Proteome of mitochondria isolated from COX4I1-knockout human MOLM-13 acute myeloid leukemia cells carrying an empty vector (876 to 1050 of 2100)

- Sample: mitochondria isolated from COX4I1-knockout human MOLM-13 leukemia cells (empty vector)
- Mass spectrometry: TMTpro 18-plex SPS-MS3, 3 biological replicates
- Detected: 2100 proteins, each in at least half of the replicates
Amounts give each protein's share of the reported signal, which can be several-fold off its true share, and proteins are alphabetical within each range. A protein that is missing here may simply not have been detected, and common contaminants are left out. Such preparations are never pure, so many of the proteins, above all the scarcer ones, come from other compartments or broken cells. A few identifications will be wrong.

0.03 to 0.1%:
- ABCD3 [P28288]
- ACADSB [P45954]
- ADA2 [Q9NZK5]
- AGPAT5 [Q9NUQ2]
- AIP [O00170]
- ALDH1B1 [P30837]
- ARAF [P10398]
- ARF5 [P84085]
- ARPC4 [P59998]
- ARPC5 [O15511]
- ATP2B1 [P20020]
- ATP2B4 [P23634]
- ATP5F1D [P30049]
- ATP5MF [P56134]
- ATP6V0D1 [P61421]
- ATP6V1C1 [P21283]
- B2M [P61769]
- BAG2 [O95816]
- BCAT2 [O15382]
- BCS1L [Q9Y276]
- BPNT2 [Q9NX62]
- BRIX1 [Q8TDN6]
- BTK [Q06187]
- BUB3 [O43684]
- CAND1 [Q86VP6]
- CD70 [P32970]
- CHD4 [Q14839]
- CSDE1 [O75534]
- CTSG [P08311]
- DBN1 [Q16643]
- DCPS [Q96C86]
- DEK [P35659]
- DHODH [Q02127]
- DNAJB1 [P25685]
- DNAJC7 [Q99615]
- DUT [P33316]
- EHD1 [Q9H4M9]
- EIF1AX [P47813]
- EIF3D [O15371]
- EIF3F [O00303]
- EMC3 [Q9P0I2]
- ETF1 [P62495]
- FAU [P62861]
- FKBP5 [Q13451]
- FLNC [Q14315]
- GMPS [P49915]
- GNAQ [P50148]
- GOPC [Q9HD26]
- GPAA1 [O43292]
- GSTO1 [P78417]
- HCCS [P53701]
- HINT2 [Q9BX68]
- HMGCL [P35914]
- HNRNPA3 [P51991]
- IGF2BP2 [Q9Y6M1]
- IPO7 [O95373]
- KCNAB2 [Q13303]
- KIAA0930 [Q6ICG6]
- LAMP1 [P11279]
- LASP1 [Q14847]
- MAGT1 [Q9H0U3]
- MAN1B1 [Q9UKM7]
- MAPK1 [P28482]
- MCUR1 [Q96AQ8]
- MIPEP [Q99797]
- MRPL43 [Q8N983]
- MRPS10 [P82664]
- MRPS14 [O60783]
- MRTO4 [Q9UKD2]
- MYBBP1A [Q9BQG0]
- MYO1F [O00160]
- NAPA [P54920]
- NASP [P49321]
- NCAM1 [P13591]
- NDUFA11 [Q86Y39]
- NDUFB11 [Q9NX14]
- NDUFB3 [O43676]
- NDUFB5 [O43674]
- NME2 [P22392]
- NOP2 [P46087]
- NOP58 [Q9Y2X3]
- OMA1 [Q96E52]
- OPA3 [Q9H6K4]
- PABPC4 [Q13310]
- PEBP1 [P30086]
- PEX16 [Q9Y5Y5]
- PFAS [O15067]
- PFKL [P17858]
- PFKP [Q01813]
- PI4K2A [Q9BTU6]
- PI4KA [P42356]
- PLOD3 [O60568]
- PLXNB2 [O15031]
- PPP2R2A [P63151]
- PRMT5 [O14744]
- PSMC5 [P62195]
- PSMD3 [O43242]
- PSMD6 [Q15008]
- PTDSS1 [P48651]
- PTPN1 [P18031]
- PUM3 [Q15397]
- RAB18 [Q9NP72]
- RAD50 [Q92878]
- RALA [P11233]
- RASAL3 [Q86YV0]
- RNH1 [P13489]
- RPL11 [P62913]
- RPL34 [P49207]
- RPL36 [Q9Y3U8]
- RPL8 [P62917]
- RPS10 [P46783]
- RPS26 [P62854]
- RSL1D1 [O76021]
- SARS1 [P49591]
- SCAMP1 [O15126]
- SEC61B [P60468]
- SMAP [O00193]
- SMARCA5 [O60264]
- SNX27 [Q96L92]
- SPCS3 [P61009]
- SPTLC1 [O15269]
- ST13 [P50502]
- STRAP [Q9Y3F4]
- TAPBP [O15533]
- THEM6 [Q8WUY1]
- TIMMDC1 [Q9NPL8]
- TM9SF2 [Q99805]
- TMEM205 [Q6UW68]
- TMPO [P42167]
- TRIM21 [P19474]
- TST [Q16762]
- UBE2I [P63279]
- UBTF [P17480]
- UGP2 [Q16851]
- UQCRH [P07919]
- VPS18 [Q9P253]
- YWHAE [P62258]

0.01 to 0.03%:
- ACTN1 [P12814]
- ATP5F1E [P56381]
- AUP1 [Q9Y679]
- BAZ1B [Q9UIG0]
- COX7A2L [O14548]
- CSE1L [P55060]
- CTAGE15 [A4D2H0]
- DAZAP1 [Q96EP5]
- ELOB [Q15370]
- FAHD1 [Q6P587]
- GAK [O14976]
- GK [P32189]
- GOLM2 [Q6P4E1]
- GSR [P00390]
- INSR [P06213]
- LYAR [Q9NX58]
- MAPRE1 [Q15691]
- MGAT1 [P26572]
- MRPL21 [Q7Z2W9]
- MRPL35 [Q9NZE8]
- MYO18A [Q92614]
- NDUFS8 [O00217]
- NSUN2 [Q08J23]
- NUCB1 [Q02818]
- PAK2 [Q13177]
- PCNA [P12004]
- PDS5A [Q29RF7]
- PLCG2 [P16885]
- POLR1E [Q9GZS1]
- PPID [Q08752]
- PPP6C [O00743]
- PSMC3 [P17980]
- RAB3GAP2 [Q9H2M9]
- SCRIB [Q14160]
- SDC2 [P34741]
- TMED4 [Q7Z7H5]
- UNC13D [Q70J99]
- UPF1 [Q92900]